# NADH-quinone oxidoreductase subunit L (nuoL), Streptomyces coelicolor

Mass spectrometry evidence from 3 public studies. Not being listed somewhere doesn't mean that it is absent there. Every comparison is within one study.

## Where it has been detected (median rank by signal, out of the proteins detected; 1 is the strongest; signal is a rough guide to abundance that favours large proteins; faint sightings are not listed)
* cultured cells | #1100 of 2000 (3 studies, 400 to 1300)

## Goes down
* strain 2H1I vs wild type — Streptomyces coelicolor colonies grown on SFM agar — 2.6× (n=3)
* strain 9H1A vs wild type — Streptomyces coelicolor colonies grown on SFM agar — 2.9× (n=3)